Title: TG 62:7

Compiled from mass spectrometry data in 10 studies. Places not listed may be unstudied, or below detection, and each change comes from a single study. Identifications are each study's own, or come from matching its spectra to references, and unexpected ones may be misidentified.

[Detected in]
- blood plasma (Homo sapiens); 2 studies
- Huh-7 Lok cells (Homo sapiens); 1 study
- BT-549 cells (Homo sapiens); 1 study
- hepatocytes (Homo sapiens); 1 study
- epididymal adipose tissue (Mus musculus); 1 study
- kidney (Mus musculus); 1 study
- inguinal adipose tissue (Mus musculus); 1 study
- perigonadal adipose tissue (Mus musculus); 1 study
- heart (Mus musculus); 1 study
- blood plasma (Rattus norvegicus); 1 study
- supraspinatus muscle (Rattus norvegicus); 1 study

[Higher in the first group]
- 10 days after rotator cuff tear vs before tear — left supraspinatus muscle of rats — 4.2x (n=5)
- 60 days after rotator cuff tear vs before tear — left supraspinatus muscle of rats — 7x (n=5)